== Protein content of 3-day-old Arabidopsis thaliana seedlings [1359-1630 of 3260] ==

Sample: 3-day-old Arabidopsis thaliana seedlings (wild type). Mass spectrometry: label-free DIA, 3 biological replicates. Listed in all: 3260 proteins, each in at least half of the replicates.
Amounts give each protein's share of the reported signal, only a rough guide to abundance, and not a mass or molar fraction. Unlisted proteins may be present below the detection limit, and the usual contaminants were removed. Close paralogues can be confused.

RPL9D Large ribosomal subunit protein uL6x: 38 ppm
APXT L-ascorbate peroxidase T, chloroplastic: 38 ppm
rpl22 Large ribosomal subunit protein uL22c: 38 ppm
NIFS1 Cysteine desulfurase, mitochondrial: 38 ppm
ENO1 Enolase 1, chloroplastic: 38 ppm
CCD1 Carotenoid 9,10(9',10')-cleavage dioxygenase 1: 38 ppm
ycf4 Photosystem I assembly protein Ycf4: 38 ppm
GLY3 Persulfide dioxygenase ETHE1 homolog, mitochondrial: 38 ppm
KAS2 3-oxoacyl-[acyl-carrier-protein] synthase II, chloroplastic: 38 ppm
ISPF 2-C-methyl-D-erythritol 2,4-cyclodiphosphate synthase, chloroplastic: 38 ppm
AT4G22010.1: 38 ppm
SCPL29 Serine carboxypeptidase-like 29: 38 ppm
RPL37A/RPL37B/RPL37C Large ribosomal subunit protein eL37z: 38 ppm
RPP1A Large ribosomal subunit protein P1w: 38 ppm
CGR2 Probable pectin methylesterase CGR2: 38 ppm
SMT2 24-methylenesterol C-methyltransferase 2: 38 ppm
ARA1 L-arabinokinase: 38 ppm
AT5G08050.1: 37 ppm
HMGS Hydroxymethylglutaryl-CoA synthase: 37 ppm
OVA5 Lysine--tRNA ligase, chloroplastic/mitochondrial: 37 ppm
At2g47640 Small nuclear ribonucleoprotein Sm D2: 37 ppm
At2g21270 (thale cress) hypothetical protein: 37 ppm
RH6 DEAD-box ATP-dependent RNA helicase 6: 37 ppm
TMN6 Transmembrane 9 superfamily member 6: 37 ppm
rpoC1 DNA-directed RNA polymerase subunit beta': 37 ppm
ACLA-3 ATP-citrate synthase alpha chain protein 3: 37 ppm
OEP163 Outer envelope pore protein 16-3, chloroplastic/mitochondrial: 37 ppm
AHA11 ATPase 11, plasma membrane-type: 37 ppm
RPS3AB Small ribosomal subunit protein eS1y: 37 ppm
OEP80 Outer envelope protein 80, chloroplastic: 37 ppm
rpl20 Large ribosomal subunit protein bL20c: 37 ppm
VHA-D V-type proton ATPase subunit D: 37 ppm
AT5G17710.1: 37 ppm
CML27 Probable calcium-binding protein CML27: 37 ppm
CYP20-1 Peptidyl-prolyl cis-trans isomerase CYP20-1: 36 ppm
EIF6-2 Eukaryotic translation initiation factor 6-2: 36 ppm
At1g67680 Signal recognition particle subunit SRP72: 36 ppm
At2g44310 (thale cress) hypothetical protein: 36 ppm
At3g08030 Uncharacterized protein At3g08030: 36 ppm
PSAN Photosystem I reaction center subunit N, chloroplastic: 36 ppm
PGIP1 Polygalacturonase inhibitor 1: 36 ppm
At1g20050 Probable 3-beta-hydroxysteroid-Delta(8),Delta(7)-isomerase: 36 ppm
CHI1 Chalcone--flavanone isomerase 1: 36 ppm
UBP14 Ubiquitin carboxyl-terminal hydrolase 14: 36 ppm
ATJ3 Chaperone protein dnaJ 3: 36 ppm
At1g72550 Phenylalanine--tRNA ligase beta subunit, cytoplasmic: 36 ppm
ABCB4 ABC transporter B family member 4: 36 ppm
EMB2247 Valine--tRNA ligase, chloroplastic/mitochondrial 2: 36 ppm
ndhH NAD(P)H-quinone oxidoreductase subunit H, chloroplastic: 36 ppm
GLYR2 Glyoxylate/succinic semialdehyde reductase 2, chloroplastic: 36 ppm
PAB Protein IN CHLOROPLAST ATPASE BIOGENESIS, chloroplastic: 36 ppm
At1g70820 phosphoglucomutase (alpha-D-glucose-1,6-bisphosphate-dependent): 36 ppm
TGD2 Protein TRIGALACTOSYLDIACYLGLYCEROL 2, chloroplastic: 36 ppm
PER44 Peroxidase 44: 36 ppm
At3g08943 ARM repeat superfamily protein: 36 ppm
EXPA1 Expansin-A1: 36 ppm
AT4G16450.1: 36 ppm
At1g17220 Translation initiation factor IF-2, chloroplastic: 36 ppm
PME18 Pectinesterase/pectinesterase inhibitor 18: 35 ppm
ZDS1 Zeta-carotene desaturase, chloroplastic/chromoplastic: 35 ppm
PP2AA3 Serine/threonine-protein phosphatase 2A 65 kDa regulatory subunit A gamma isoform: 35 ppm
CSN4 COP9 signalosome complex subunit 4: 35 ppm
DDI1 Protein DNA-DAMAGE INDUCIBLE 1: 35 ppm
PIP Proline iminopeptidase: 35 ppm
CYTB5-D Cytochrome B5 isoform D: 35 ppm
ALDH2B4 Aldehyde dehydrogenase family 2 member B4, mitochondrial: 35 ppm
EIF(ISO)4G2 Eukaryotic translation initiation factor isoform 4G-2: 35 ppm
PROC1 Pyrroline-5-carboxylate reductase: 35 ppm
AHASS1 Acetolactate synthase small subunit 1, chloroplastic: 35 ppm
AKHSDH1 Bifunctional aspartokinase/homoserine dehydrogenase 1, chloroplastic: 35 ppm
GAD2 Glutamate decarboxylase 2: 35 ppm
PAP12 Probable plastid-lipid-associated protein 12, chloroplastic: 35 ppm
EIF(ISO)4G1 Eukaryotic translation initiation factor isoform 4G-1: 35 ppm
At1g65220 W2 domain-containing protein: 35 ppm
At2g27680 At2g27680/F15K20.22: 35 ppm
RSZ22 Serine/arginine-rich splicing factor RSZ22: 35 ppm
At3g04600 Tryptophan--tRNA ligase, cytoplasmic: 35 ppm
SMT1 Cycloartenol-C-24-methyltransferase: 35 ppm
ECR1 NEDD8-activating enzyme E1 catalytic subunit: 34 ppm
RIBA2 Monofunctional riboflavin biosynthesis protein RIBA 2, chloroplastic: 34 ppm
CHS Chalcone synthase: 34 ppm
RH26 DEAD-box ATP-dependent RNA helicase 26: 34 ppm
At5g10730 NAD(P)-binding domain-containing protein: 34 ppm
At2g40660 Nucleic acid-binding, OB-fold-like protein: 34 ppm
At3g17520 Late embryogenesis abundant protein (LEA) family protein: 34 ppm
ORP3A Oxysterol-binding protein-related protein 3A: 34 ppm
At5g59870 Probable histone H2A.7: 34 ppm
CINV1 Alkaline/neutral invertase CINV1: 34 ppm
TIC214 Protein TIC 214: 34 ppm
GAL1 Galactokinase: 34 ppm
ABCC14 ABC transporter C family member 14: 34 ppm
PP2AA2 Serine/threonine-protein phosphatase 2A 65 kDa regulatory subunit A beta isoform: 34 ppm
CKL12 Casein kinase 1-like protein 12: 34 ppm, seen in 2 of 3
At3g26380 Alpha-galactosidase: 34 ppm
At4g39150 AT4g39150/T22F8_50: 34 ppm
RPL28C Large ribosomal subunit protein eL28y: 34 ppm
At5g47840 Adenylate kinase 2, chloroplastic: 34 ppm
PSA3 Photosystem I assembly factor PSA3, chloroplastic: 33 ppm
GSH2 Glutathione synthetase, chloroplastic: 33 ppm
APP1 Aminopeptidase P1: 33 ppm
GRXS16 Bifunctional monothiol glutaredoxin-S16, chloroplastic: 33 ppm
At5g48220 indole-3-glycerol-phosphate synthase: 33 ppm
RABA1A Ras-related protein RABA1a: 33 ppm
SKD1 Protein SUPPRESSOR OF K(+) TRANSPORT GROWTH DEFECT 1: 33 ppm
DELTA-OAT Ornithine aminotransferase, mitochondrial: 33 ppm
NCL Sodium/calcium exchanger NCL: 33 ppm
HEXO1 Beta-hexosaminidase 1: 33 ppm
ERF1-2 Eukaryotic peptide chain release factor subunit 1-2: 33 ppm
At1g76010 Uncharacterized protein At1g76010: 33 ppm
HISN8 Histidinol dehydrogenase, chloroplastic: 33 ppm
CESA3 Cellulose synthase A catalytic subunit 3 [UDP-forming]: 33 ppm
At2g35040 MGS-like domain-containing protein: 33 ppm
At4g27585 Band 7 domain-containing protein: 33 ppm
HHL1 Protein HHL1, chloroplastic: 33 ppm
APL2 Glucose-1-phosphate adenylyltransferase large subunit 2, chloroplastic: 32 ppm
AMY3 Alpha-amylase 3, chloroplastic: 32 ppm
MTN1 5'-methylthioadenosine nucleosidase: 32 ppm
VPS26A Vacuolar protein sorting-associated protein 26A: 32 ppm
At3g63540 Thylakoid lumenal 19 kDa protein, chloroplastic: 32 ppm
EBM Mannosylglycoprotein endo-beta-mannosidase: 32 ppm
VTE1 Tocopherol cyclase, chloroplastic: 32 ppm
AT1G20225.1: 32 ppm
ILA Protein ILITYHIA: 32 ppm
At4g33760 Aspartate--tRNA ligase, chloroplastic/mitochondrial: 32 ppm
At4g12590 ER membrane protein complex subunit 3: 32 ppm
AGO1 Protein argonaute 1: 32 ppm
CHI3 Probable chalcone--flavanone isomerase 3: 32 ppm
At2g34040 Apoptosis inhibitory protein 5 (API5): 32 ppm
LON1 Lon protease homolog 1, mitochondrial: 32 ppm
AT2G37620.1: 32 ppm
AP2M AP-2 complex subunit mu: 32 ppm
ALPHAC-AD AP-2 complex subunit alpha-2: 32 ppm
WHY1 Single-stranded DNA-binding protein WHY1, chloroplastic: 31 ppm
RABA5C Ras-related protein RABA5c: 31 ppm
At2g44790 Uclacyanin-2: 31 ppm
CYP38 Peptidyl-prolyl cis-trans isomerase CYP38, chloroplastic: 31 ppm
At4g19880 Uncharacterized protein At4g19880: 31 ppm
CRT1 Calreticulin-1: 31 ppm
PLC2 Phosphoinositide phospholipase C 2: 31 ppm
IGPS Indole-3-glycerol phosphate synthase, chloroplastic: 31 ppm
LHCA6 Photosystem I chlorophyll a/b-binding protein 6, chloroplastic: 31 ppm
AT3G52500.1: 31 ppm
VLN4 Villin-4: 31 ppm
RLK902 Probable inactive receptor kinase RLK902: 31 ppm
At1g10590 At1g10590/F20B24_1: 31 ppm
At4g12130 Putative transferase At4g12130, mitochondrial: 31 ppm
At4g39280 Phenylalanine--tRNA ligase alpha subunit, cytoplasmic: 31 ppm
PYL1 Abscisic acid receptor PYL1: 31 ppm
At5g44320 Eukaryotic translation initiation factor 3 subunit D: 30 ppm
JAL20 Jacalin-related lectin 20: 30 ppm
AATP1 ADP,ATP carrier protein 1, chloroplastic: 30 ppm
UGD2 UDP-glucose 6-dehydrogenase 2: 30 ppm
NIA1 Nitrate reductase [NADH] 1: 30 ppm
At3g12050 Uncharacterized protein At3g12050: 30 ppm
CSP4 Cold shock domain-containing protein 4: 30 ppm
PYG7 Tetratricopeptide repeat domain-containing protein PYG7, chloroplastic: 30 ppm
At1g76810 Translation initiation factor IF-2 like protein: 30 ppm
MVP1 Inactive GDSL esterase/lipase-like protein 25: 30 ppm
RPS15A/RPS15D/RPS15E Small ribosomal subunit protein uS19u: 30 ppm
At5g08300 Succinate--CoA ligase [ADP-forming] subunit alpha-1, mitochondrial: 30 ppm
FSD3 Superoxide dismutase [Fe] 3, chloroplastic: 30 ppm
rpl23-A Large ribosomal subunit protein uL23cz/uL23cy: 30 ppm
AKR4C10 Aldo-keto reductase family 4 member C10: 30 ppm
AHB2 Anaerobic nitrite reductase AHB2: 30 ppm
PHOT2 Phototropin-2: 30 ppm
At3g23600 Dienelactone hydrolase domain-containing protein: 30 ppm
At1g08370 mRNA-decapping enzyme-like protein: 30 ppm
UGT88A1 UDP-glycosyltransferase 88A1: 30 ppm
At1g53070 Lectin-like protein At1g53070: 30 ppm
BRR2A DExH-box ATP-dependent RNA helicase DExH12: 30 ppm
At1g43190 Polypyrimidine tract-binding protein homolog 3: 29 ppm
At1g58270 Expressed protein: 29 ppm
At2g37230 Large ribosomal subunit protein mL102 (rPPR5): 29 ppm
CLPR4 ATP-dependent Clp protease proteolytic subunit-related protein 4, chloroplastic: 29 ppm
HS1 Stress-response A/B barrel domain-containing protein HS1: 29 ppm
UGGT UDP-glucose:glycoprotein glucosyltransferase: 29 ppm
RIN1 RuvB-like protein 1: 29 ppm
LTL1 GDSL esterase/lipase LTL1: 29 ppm
ABCF3 ABC transporter F family member 3: 29 ppm
At4g33110 S-adenosyl-L-methionine-dependent methyltransferases superfamily protein: 29 ppm
Mge2 GrpE protein homolog 2, mitochondrial: 29 ppm
BSD2 Protein BUNDLE SHEATH DEFECTIVE 2, chloroplastic: 29 ppm
GLUTRBP Glutamyl-tRNA reductase-binding protein, chloroplastic: 29 ppm
AGAL1 Alpha-galactosidase 1: 29 ppm
HST Shikimate O-hydroxycinnamoyltransferase: 29 ppm
GAPCP1 Glyceraldehyde-3-phosphate dehydrogenase GAPCP1, chloroplastic: 29 ppm
TUBB6 Tubulin beta-6 chain: 29 ppm
GRF11 14-3-3-like protein GF14 omicron: 29 ppm
FTSZ2-2 Cell division protein FtsZ homolog 2-2, chloroplastic: 29 ppm
CBR2 NADH-cytochrome b5 reductase-like protein: 29 ppm
CYP37 Peptidyl-prolyl cis-trans isomerase CYP37, chloroplastic: 29 ppm
UBA2 Ubiquitin-activating enzyme E1 2: 28 ppm
At2g39670 Radical SAM superfamily protein: 28 ppm
PTAC6 PLASTID TRANSCRIPTIONALLY ACTIVE protein 6, chloroplastic: 28 ppm
ATS3B Embryo-specific protein ATS3B: 28 ppm
IMPA9 Importin subunit alpha-9: 28 ppm
HSP70-15 Heat shock 70 kDa protein 15: 28 ppm
CYP83B1 Cytochrome P450 83B1: 28 ppm
DCP5 Protein decapping 5: 28 ppm
ALDH10A9 Aminoaldehyde dehydrogenase ALDH10A9, peroxisomal: 28 ppm
FDH 3-ketoacyl-CoA synthase 10: 28 ppm
BGLU22 Beta-glucosidase 22: 28 ppm
RH14 DEAD-box ATP-dependent RNA helicase 14: 28 ppm
STT3B Dolichyl-diphosphooligosaccharide--protein glycosyltransferase subunit STT3B: 28 ppm
At3g60450 Phosphoglycerate mutase family protein: 28 ppm
ABCI20 ABC transporter I family member 20: 28 ppm
UGT74D1 UDP-glycosyltransferase 74D1: 28 ppm
IMPA4 Importin subunit alpha-4: 28 ppm
AT3G61820.1: 28 ppm
AT4G00860.1: 28 ppm
HEMA1 Glutamyl-tRNA reductase 1, chloroplastic: 28 ppm
RPL7C Large ribosomal subunit protein uL30x: 28 ppm
At4g35850 Pentatricopeptide repeat-containing protein At4g35850, mitochondrial: 28 ppm
At3g57890 TBCC domain-containing protein 1: 28 ppm
PHT2-1 Inorganic phosphate transporter 2-1, chloroplastic: 27 ppm
SKP1A SKP1-like protein 1A: 27 ppm
VSR1 Vacuolar-sorting receptor 1: 27 ppm
NAD-ME1 NAD-dependent malic enzyme 1, mitochondrial: 27 ppm
RH52 DEAD-box ATP-dependent RNA helicase 52: 27 ppm
PIP1-1 Aquaporin PIP1-1: 27 ppm
FAP1 Fatty-acid-binding protein 1: 27 ppm
YKT61 VAMP-like protein YKT61: 27 ppm
At4g09040 Uncharacterized protein AT4g09040: 27 ppm
STR9 Rhodanese-like domain-containing protein 9, chloroplastic: 27 ppm
EM6 Em-like protein GEA6: 27 ppm
PFD4 Prefoldin subunit 4: 27 ppm
At3g46220 E3 UFM1-protein ligase 1 homolog: 27 ppm
ACA4 Calcium-transporting ATPase 4, plasma membrane-type: 27 ppm
GGH2 Gamma-glutamyl hydrolase 2: 27 ppm
FOLD4 Bifunctional protein FolD 4, chloroplastic: 27 ppm
At1g76140 Prolyl endopeptidase: 27 ppm
At5g46850 Phosphatidylinositol-glycan biosynthesis class X-like protein: 27 ppm
At5g07830 Heparanase-like protein 1: 27 ppm
HOP1 Hsp70-Hsp90 organizing protein 1: 26 ppm
TOM20-2 Mitochondrial import receptor subunit TOM20-2: 26 ppm
DRG1 Developmentally-regulated G-protein 1: 26 ppm
At5g04885 Uncharacterized protein At5g04885: 26 ppm
HIR3 Hypersensitive-induced response protein 3: 26 ppm
VLN2 Villin-2: 26 ppm
THIC Phosphomethylpyrimidine synthase, chloroplastic: 26 ppm
U2A' U2 small nuclear ribonucleoprotein A': 26 ppm
RPP2A Large ribosomal subunit protein P2z: 26 ppm
FUC95A Alpha-L-fucosidase 2: 26 ppm
At3g59980 (thale cress) hypothetical protein: 26 ppm
GAMMACA1 Gamma carbonic anhydrase 1, mitochondrial: 26 ppm
RZ1A Glycine-rich RNA-binding protein RZ1A: 26 ppm
FLR1 Leucine-rich repeat protein FLOR 1: 26 ppm
TPS7 Probable alpha,alpha-trehalose-phosphate synthase [UDP-forming] 7: 26 ppm
At2g42560 Seed maturation protein: 26 ppm
CAND1 Cullin-associated NEDD8-dissociated protein 1: 26 ppm
PGL3 6-phosphogluconolactonase 3, chloroplastic: 26 ppm
CDKA-1 Cyclin-dependent kinase A-1: 26 ppm
ALDH3H1 Aldehyde dehydrogenase family 3 member H1: 26 ppm
TKL-2 Transketolase-2, chloroplastic: 26 ppm
GLPK Glycerol kinase: 26 ppm
UBP13 Ubiquitin C-terminal hydrolase 13: 25 ppm
At2g15900 Sorting nexin-13: 25 ppm
At1g73180 Eukaryotic translation initiation factor 2A: 25 ppm
At3g03270 (thale cress) hypothetical protein: 25 ppm
GLDH L-galactono-1,4-lactone dehydrogenase, mitochondrial: 25 ppm
At2g28790 Pathogenesis-related thaumatin superfamily protein: 25 ppm
NAP1;3 Nucleosome assembly protein 1;3: 25 ppm
RZ1C Glycine-rich RNA-binding protein RZ1C: 25 ppm
UEV1C Ubiquitin-conjugating enzyme E2 variant 1C: 25 ppm
PRMT10 Protein arginine N-methyltransferase PRMT10: 25 ppm
PMRT15 Protein arginine N-methyltransferase 1.5: 25 ppm
SSL10 Protein STRICTOSIDINE SYNTHASE-LIKE 10: 25 ppm
MTK Methylthioribose kinase: 25 ppm
At2g35410 Putative chloroplast RNA binding protein: 25 ppm
ADT3 Arogenate dehydratase 3, chloroplastic: 25 ppm
SG1 protein SLOW GREEN 1, chloroplastic: 25 ppm
CXE12 Probable carboxylesterase 12: 25 ppm